# Xenopus laevis agfg1.L (Arf-GAP domain and FG repeat-containing protein 1 isoform X1)

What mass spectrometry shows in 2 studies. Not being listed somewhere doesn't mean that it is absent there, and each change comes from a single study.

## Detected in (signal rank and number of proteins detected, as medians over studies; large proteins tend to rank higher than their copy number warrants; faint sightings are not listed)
- oocytes [no. 3300 of 5100 (1 study)]

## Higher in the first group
- dexamethasone (48 h) vs not induced — Xenopus laevis A6-MCI kidney epithelial cells (inducible Multicilin) — 1.7-fold (n=3)
- dexamethasone (72 h) vs not induced — Xenopus laevis A6-MCI kidney epithelial cells (inducible Multicilin) — 1.9-fold (n=3)